# TLR2 agonist versus untreated mouse bone marrow-derived macrophages: lipid species

Mouse bone marrow-derived macrophages were stimulated for 48 h with a TLR2 agonist or given only a media change. TLR2 recognises bacterial lipopeptides and signals through MyD88 to NF-kB, driving inflammatory gene expression. Macrophage activation also reprograms lipid synthesis.

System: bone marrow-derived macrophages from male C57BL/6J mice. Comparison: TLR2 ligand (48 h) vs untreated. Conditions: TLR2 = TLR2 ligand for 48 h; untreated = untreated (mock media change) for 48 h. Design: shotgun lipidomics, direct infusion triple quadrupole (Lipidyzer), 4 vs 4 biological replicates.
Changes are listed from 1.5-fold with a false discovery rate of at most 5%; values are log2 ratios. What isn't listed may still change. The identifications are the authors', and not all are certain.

Of 491 compounds compared, 288 were higher and 44 lower in “TLR2” than in “untreated”.

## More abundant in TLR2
Name,Log2 fold change,Same direction in
PE 16:0/16:1,+3.1,4/4
TG 14:0_32:1,+2.9,4/4
TG 16:0_30:0,+2.8,4/4
TG 18:1_30:0,+2.7,4/4
PC 14:0/14:0,+2.7,4/4
TG 14:0_32:0,+2.7,4/4
TG 14:0_34:1,+2.7,4/4
TG 16:1_32:1,+2.5,4/4
TG 16:0_32:1,+2.5,4/4
TG 16:1_32:0,+2.5,4/4
PE 18:1/16:1,+2.4,4/4
TG 18:1_31:0,+2.4,4/4
TG 16:0_31:0,+2.4,4/4
TG 18:1_32:1,+2.4,4/4
TG 20:1_32:1,+2.4,4/4
DG 14:0_16:0,+2.4,4/4
TG 14:0_34:0,+2.3,4/4
TG 16:0_32:2,+2.3,4/4
TG 18:1_30:1,+2.3,4/4
PE 14:0/18:1,+2.3,4/4
TG 14:0_34:2,+2.2,4/4
TG 18:1_31:1,+2.2,4/4
PE O-16:0/16:1,+2.2,4/4
TG 16:1_30:0,+2.2,4/4
TG 16:1_34:2,+2.2,4/4
PE 16:0/18:2,+2.2,4/4
PE P-16:0/16:1,+2.1,4/4
TG 18:0_30:0,+2.1,4/4
PE 18:0/16:1,+2.1,4/4
TG 15:0_34:1,+2.1,4/4
TG 16:1_34:1,+2.1,4/4
TG 16:0_32:0,+2.1,4/4
PC 14:0/16:1,+2.1,4/4
TG 16:0_34:2,+2.1,4/4
PE 18:1/18:2,+2.1,4/4
TG 18:1_29:0,+2.1,4/4
TG 16:0_33:1,+2.0,4/4
TG 14:0_36:2,+2.0,4/4
TG 12:0_34:1,+2.0,4/4
PE O-18:0/16:1,+2.0,4/4
TG 20:1_30:0,+2.0,4/4
PE 16:0/18:1,+2.0,4/4
TG 20:1_32:0,+2.0,4/4
DG 16:1_18:1,+2.0,4/4
TG 18:1_32:2,+2.0,4/4
PE 18:1/18:1,+2.0,4/4
PC 14:0/18:1,+1.9,4/4
TG 15:0_36:2,+1.9,4/4
DG 14:0_18:1,+1.9,4/4
TG 12:0_36:2,+1.9,4/4
TG 14:0_36:1,+1.9,4/4
PC 18:1/16:1,+1.9,4/4
PE O-16:0/18:1,+1.9,4/4
PE P-18:1/16:1,+1.9,4/4
TG 18:0_31:0,+1.9,4/4
PE 16:0/20:3,+1.9,3/3
TG 16:0_33:0,+1.9,4/4
TG 16:0_33:2,+1.8,4/4
TG 18:1_32:0,+1.8,4/4
DG 16:0_16:0,+1.8,4/4
HexCer 18:1;O2/16:0,+1.8,4/4
TG 16:0_34:1,+1.8,4/4
PC 15:0/16:1,+1.8,4/4
DG 16:0_16:1,+1.8,4/4
PE 15:0/18:1,+1.8,4/4
TG 15:0_32:0,+1.8,4/4
TG 16:1_36:2,+1.8,4/4
TG 14:0_35:1,+1.8,4/4
DG 16:1_18:0,+1.8,4/4
TG 18:0_32:1,+1.7,4/4
PE 18:1/14:1,+1.7,4/4
TG 16:1_33:1,+1.7,4/4
TG 17:0_32:1,+1.7,4/4
HexCer with a 26:1 acyl chain,+1.7,4/4
TG 18:1_34:2,+1.7,4/4
TG 18:1_33:0,+1.7,4/4
PE 17:0/18:1,+1.7,4/4
PE 16:0/20:1,+1.7,4/4
PE P-14:0/18:1,+1.7,4/4
PE O-16:0/20:1,+1.6,4/4
PE 16:0/20:4,+1.6,4/4
TG 16:1_34:0,+1.6,4/4
HexCer with a 26:0 acyl chain,+1.6,4/4
DG 18:1_18:1,+1.6,4/4
PE 18:1/20:1,+1.6,4/4
PC 16:0/16:1,+1.6,4/4
PC 18:0/16:1,+1.6,4/4
PE P-16:1/18:1,+1.6,4/4
DG 16:0_18:1,+1.6,4/4
DG 18:1_20:1,+1.6,4/4
TG 18:1_33:1,+1.6,4/4
PC 14:0/18:2,+1.6,4/4
TG 18:1_34:1,+1.6,4/4
DG 18:0_18:1,+1.6,4/4
PC 17:0/16:1,+1.5,4/4
PE 18:2/16:1,+1.5,4/4
PE P-18:0/16:1,+1.5,4/4
TG 12:0_36:4,+1.5,4/4
TG 18:0_33:1,+1.5,4/4
TG 14:0_36:0,+1.5,4/4
HexCer with a 22:1 acyl chain,+1.5,4/4
TG 16:0_36:2,+1.5,4/4
PE O-16:0/16:0,+1.5,4/4
PE P-16:0/18:2,+1.5,4/4
PE 18:0/16:0,+1.5,4/4
PE P-16:0/18:1,+1.5,4/4
PE O-16:0/18:2,+1.5,4/4
TG 16:1_36:1,+1.5,4/4
PC 16:0/14:0,+1.5,4/4
TG 20:1_34:1,+1.5,4/4
TG 20:0_34:1,+1.5,4/4
Cer 18:1;O2/26:1,+1.5,4/4
PE 18:1/20:3,+1.5,3/3
TG 16:1_35:1,+1.5,4/4
PE 16:0/20:2,+1.5,4/4
TG 16:1_33:0,+1.5,4/4
PE P-16:0/18:0,+1.5,4/4
TG 15:0_34:0,+1.4,4/4
TG 16:1_31:0,+1.4,4/4
TG 16:0_38:1,+1.4,4/4
PE 18:0/18:3,+1.4,3/3
TG 16:0_34:0,+1.4,4/4
TG 15:0_36:1,+1.4,4/4
DG 16:0_18:0,+1.4,4/4
DG 18:1_22:4,+1.4,4/4
PE 18:1/20:4,+1.4,4/4
PC 18:0/14:0,+1.4,4/4
TG 16:1_35:2,+1.4,4/4
PE 14:0/20:4,+1.4,4/4
TG 16:0_35:1,+1.4,4/4
PC 18:1/20:1,+1.4,4/4
TG 17:0_32:0,+1.4,4/4
TG 18:0_33:0,+1.4,4/4
PE O-18:0/18:1,+1.4,4/4
PC 15:0/18:1,+1.4,4/4
PC 16:0/18:3,+1.3,4/4
HexCer with a 24:1 acyl chain,+1.3,4/4
TG 18:0_32:0,+1.3,4/4
TG 17:0_34:0,+1.3,4/4
PE P-18:1/18:3,+1.3,3/3
TG 17:0_34:1,+1.3,4/4
TG 16:0_35:0,+1.3,4/4
PE 16:0/16:0,+1.3,4/4
PE 16:0/22:4,+1.3,4/4
LPE 18:2,+1.3,4/4
PE 17:0/20:4,+1.3,4/4
TG 14:1_34:1,+1.3,4/4
PE P-18:1/18:1,+1.3,4/4
PC 20:0/18:1,+1.3,4/4
TG 16:0_36:1,+1.3,4/4
LPE 16:0,+1.3,4/4
PE P-18:1/18:2,+1.3,4/4
LPE 18:1,+1.3,4/4
TG 16:0_38:2,+1.3,4/4
HexCer with a 24:0 acyl chain,+1.3,4/4
PC 18:2/16:1,+1.2,4/4
PC 16:0/20:1,+1.2,4/4
PE P-18:0/18:0,+1.2,4/4
PE 18:0/18:2,+1.2,4/4
TG 20:1_34:2,+1.2,4/4
TG 12:0_36:1,+1.2,4/4
PC 16:0/18:1,+1.2,4/4
TG 17:0_36:1,+1.2,4/4
PE O-18:0/18:2,+1.2,4/4
TG 18:0_34:2,+1.2,4/4
TG 16:0_37:1,+1.2,4/4
PE P-16:0/20:1,+1.2,4/4
HexCer with a 22:0 acyl chain,+1.2,4/4
TG 16:0_38:0,+1.2,4/4
TG 18:1_35:0,+1.2,4/4
PE P-16:0/18:3,+1.2,3/3
DG 18:1_20:2,+1.2,4/4
PE 16:0/14:0,+1.1,4/4
TG 16:1_38:2,+1.1,4/4
TG 16:0_35:2,+1.1,4/4
PC 16:0/18:2,+1.1,4/4
PE O-16:0/22:1,+1.1,4/4
PE 18:1/20:2,+1.1,4/4
PE 18:0/18:1,+1.1,4/4
PE P-18:1/18:0,+1.1,4/4
PE P-18:0/18:1,+1.1,4/4
TG 20:1_34:0,+1.1,4/4
TG 18:1_34:0,+1.1,4/4
TG 18:0_34:1,+1.1,4/4
PC 17:0/18:1,+1.1,4/4
TG 18:1_36:2,+1.1,4/4
PE O-18:0/18:0,+1.0,4/4
PE O-16:0/20:2,+1.0,4/4
TG 18:2_32:0,+1.0,4/4
PE P-18:1/20:1,+1.0,4/4
PE 18:1/22:6,+1.0,4/4
LPE 16:1,+1.0,4/4
TG 17:0_36:2,+1.0,4/4
TG 16:1_36:0,+1.0,4/4
SM 18:1;O2/14:0,+1.0,4/4
TG 18:1_35:1,+1.0,4/4
PE P-16:0/16:0,+1.0,4/4
HexCer 18:1;O2/20:0,+1.0,4/4
TG 16:0_34:3,+1.0,2/2
TG 16:0_36:0,+1.0,4/4
PE P-18:0/18:2,+1.0,4/4
TG 16:0_37:2,+1.0,4/4
PE 18:1/22:4,+1.0,4/4
TG 16:0_36:7,+1.0,4/4
PC 18:1/18:1,+0.9,4/4
PE 18:0/17:0,+0.9,4/4
TG 16:0_40:2,+0.9,4/4
PC 16:0/20:5,+0.9,4/4
PC 18:0/18:1,+0.9,4/4
TG 18:2_34:1,+0.9,4/4
PE 18:1/22:1,+0.9,4/4
SM 18:1;O2/26:1,+0.9,4/4
TG 18:1_34:3,+0.9,4/4
DG 18:1_18:2,+0.9,4/4
PE 16:0/22:6,+0.9,4/4
TG 16:0_40:1,+0.9,4/4
PE O-18:0/20:1,+0.9,4/4
TG 18:1_36:1,+0.9,4/4
PE 18:2/18:2,+0.9,4/4
LPE 20:2,+0.8,4/4
PE 18:0/14:0,+0.8,4/4
PC 16:0/20:2,+0.8,4/4
TG 20:1_36:1,+0.8,4/4
TG 18:1_37:1,+0.8,4/4
TG 18:0_35:1,+0.8,4/4
PE P-16:0/20:2,+0.8,4/4
SM 18:1;O2/16:0,+0.8,4/4
TG 20:1_36:2,+0.8,4/4
PC 18:0/20:1,+0.8,4/4
HexCer 18:1;O2/18:0,+0.8,4/4
DG 16:0_18:2,+0.8,4/4
TG 20:4_32:1,+0.8,2/2
SM 18:1;O2/26:0,+0.8,4/4
TG 18:0_34:0,+0.8,4/4
Cer 18:1;O2/22:1,+0.8,4/4
PE P-18:1/16:0,+0.8,4/4
PE P-18:1/20:2,+0.8,4/4
Hex2Cer 16:0,+0.8,4/4
TG 18:1_38:0,+0.8,4/4
PE 18:0/15:0,+0.8,4/4
DG 18:0_18:2,+0.7,4/4
PE P-18:0/16:0,+0.7,4/4
TG 18:0_36:0,+0.7,4/4
TG 17:0_30:0,+0.7,4/4
Cer 18:1;O2/16:0,+0.7,4/4
TG 18:1_38:2,+0.7,4/4
PE P-16:0/22:1,+0.7,4/4
TG 18:1_40:2,+0.7,4/4
TG 20:0_36:2,+0.7,3/3
TG 14:1_36:1,+0.7,4/4
PE 18:2/20:3,+0.7,3/3
PE P-18:0/18:3,+0.7,3/3
TG 16:0_36:3,+0.7,4/4
PC 18:1/18:2,+0.7,4/4
PE 18:0/20:1,+0.7,4/4
Hex2Cer 24:1,+0.7,4/4
TG 22:6_32:1,+0.7,2/2
Cer 18:1;O2/24:0,+0.7,4/4
PE P-18:0/20:1,+0.7,4/4
TG 18:1_37:2,+0.7,4/4
SM 18:1;O2/24:0,+0.6,4/4
PC 18:1/22:6,+0.6,4/4
PE P-18:1/22:1,+0.6,4/4
PE O-18:0/20:2,+0.6,4/4
Cer 18:0;O2/24:0,+0.6,4/4
LPE 20:1,+0.6,4/4
LPC 16:1,+0.6,4/4
DG 16:0_20:4,+0.6,4/4
SM 18:1;O2/20:0,+0.6,4/4
SM 18:1;O2/22:1,+0.6,4/4
TG 20:4_32:0,+0.6,4/4

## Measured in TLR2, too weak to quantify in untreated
Compound,Replicates detected
PC 16:0/14:1,4/4
PC 18:1/14:1,4/4
PE 17:0/16:1,4/4
PC 14:0/20:1,4/4
PE 16:0/17:0,4/4
PE 17:0/22:5,4/4
PE 16:0/15:0,4/4
PE O-16:0/18:0,4/4
PE 18:0/14:1,4/4
PE 14:0/18:2,4/4
PE 18:2/14:1,4/4
PE 16:0/22:1,4/4
PE P-16:0/14:1,4/4
PE 16:0/14:1,4/4
TG 14:0_33:1,4/4
TG 14:0_30:0,4/4
TG 12:0_34:2,4/4

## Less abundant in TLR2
Molecule,Log2 fold change,Same direction in
CE 22:4,-2.9,3/3
CE 22:5,-2.4,4/4
CE 20:3,-2.1,4/4
CE 20:1,-1.9,3/3
TG 18:1_40:5,-1.5,4/4
CE 20:2,-1.5,2/2
TG 20:4_36:0,-1.3,3/3
LPC 20:4,-1.2,2/2
TG 22:5_36:1,-1.2,4/4
TG 22:5_34:0,-1.1,4/4
TG 18:1_40:4,-1.1,2/2
TG 18:0_38:4,-1.1,4/4
TG 20:3_36:1,-1.0,4/4
PC 18:0/20:4,-1.0,4/4
FA 22:6,-1.0,4/4
TG 22:6_36:1,-1.0,4/4
TG 20:4_36:1,-1.0,4/4
FA 22:4,-1.0,4/4
TG 18:0_38:3,-1.0,4/4
FA 22:5,-1.0,4/4
TG 18:1_40:6,-0.9,3/3
TG 22:5_36:2,-0.9,3/3
TG 22:6_36:2,-0.8,3/3
TG 18:1_38:4,-0.8,4/4
TG 16:0_40:4,-0.8,3/3
TG 22:6_34:0,-0.8,4/4
TG 18:0_38:5,-0.8,4/4
TG 20:3_34:0,-0.8,4/4
TG 20:5_36:2,-0.8,4/4
CE 18:1,-0.7,4/4
PE P-18:0/20:4,-0.7,4/4
CE 18:0,-0.7,4/4
PC 18:0/22:5,-0.6,4/4
TG 22:5_34:1,-0.6,4/4
PC 18:2/20:4,-0.6,4/4
CE 20:5,-0.6,4/4
FA 20:4,-0.6,4/4

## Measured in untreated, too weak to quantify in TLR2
Compound,Replicates detected
CE 24:1,4/4
DG 20:0_20:0,4/4
CE 22:1,4/4
TG 18:1_38:6,4/4
TG 18:1_37:3,4/4
TG 20:4_38:4,4/4
TG 18:0_38:6,4/4

Triacylglycerols built from myristate, palmitate and palmitoleate rise about four- to eightfold. Several PC and PE species carrying 14:1 or odd-numbered chains are detected only after stimulation, a pattern consistent with increased de novo fatty acid synthesis. Cholesteryl esters, triacylglycerols and free fatty acids carrying 20- and 22-carbon polyunsaturated chains fall about 1.5- to eightfold.